MYH10, Myosin heavy chain 10 in Felis catus

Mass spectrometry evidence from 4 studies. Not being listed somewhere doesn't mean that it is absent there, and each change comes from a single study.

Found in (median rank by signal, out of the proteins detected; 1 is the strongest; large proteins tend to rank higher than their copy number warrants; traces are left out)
* renal cortex  #58 of 2600 (1 study)
* renal medulla  #59 of 2400 (1 study)
* brain  #110 of 1300 (1 study)
* oocytes  #570 of 3200 (1 study)
* connective tissue  #1200 of 1800 (1 study)